# vapB10 – Putative antitoxin VapB10 in Mycobacterium tuberculosis

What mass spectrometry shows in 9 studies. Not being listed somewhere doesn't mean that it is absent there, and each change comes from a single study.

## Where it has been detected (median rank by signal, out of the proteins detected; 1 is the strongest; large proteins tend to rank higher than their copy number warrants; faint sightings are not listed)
* cultured cells  rank 650 of 2100 (8 studies, middle half 430 to 960)

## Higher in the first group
* culture filtrate of Mycobacterium tuberculosis clinical isolate S169 cultures; acid stress pH 4.5 vs pH 6.5: 5.7-fold (n=3)

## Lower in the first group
* Mycobacterium tuberculosis H37Ra cells grown in 7H9 medium with OADC; corramycin (0.125x MIC, 5 d) vs DMSO: 1.9-fold (n=4)